**Arabidopsis thaliana At1g71810 (Uncharacterized aarF domain-containing protein kinase At1g71810, chloroplastic)**

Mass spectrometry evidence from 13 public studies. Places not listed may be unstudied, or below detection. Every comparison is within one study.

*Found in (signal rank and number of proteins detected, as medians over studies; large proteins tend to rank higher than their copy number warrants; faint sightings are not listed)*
  shoot [no. 2400 of 6000 (3 studies, 2100 to 3800)]
  leaf [no. 2100 of 3700 (1 study)]
  seedling [no. 2700 of 4500 (6 studies, 1700 to 4100)]
  whole plant [no. 3800 of 7400 (2 studies, 2600 to 5000)]
  seed [no. 4000 of 7800 (1 study)]

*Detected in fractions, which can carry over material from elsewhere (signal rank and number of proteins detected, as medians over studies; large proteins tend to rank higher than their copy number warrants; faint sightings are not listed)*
  shoot, thylakoids [no. 480 of 2600 (1 study)]